== rapA – Response regulator aspartate phosphatase A in Bacillus subtilis ==

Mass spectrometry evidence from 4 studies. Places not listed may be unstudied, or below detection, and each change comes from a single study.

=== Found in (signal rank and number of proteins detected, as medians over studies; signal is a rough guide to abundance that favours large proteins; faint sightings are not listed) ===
- spores and germinating cells; rank 570 of 1500 (1 study)
- pellicle biofilm; rank 1000 of 2500 (1 study)
- cultured cells; rank 1100 of 1900 (2 studies)

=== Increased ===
- transition phase vs late exponential phase, ymcA deletion — Bacillus subtilis 168 cells grown in LB — quantified only in ΔymcA transition (n=4)
- transition phase vs late exponential phase, (p)ppGpp0 mutant — Bacillus subtilis 168 cells grown in LB — quantified only in ppGpp0 transition (n=4)
- 32 h vs 8 h of biofilm growth — pellicle biofilm of Bacillus subtilis NCIB 3610 — 2.2-fold (n=3)

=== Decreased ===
- 30 min at 54 °C vs before heat shock, wild type — Bacillus subtilis cultures grown in LB medium at 37 °C — 4.1-fold (n=3)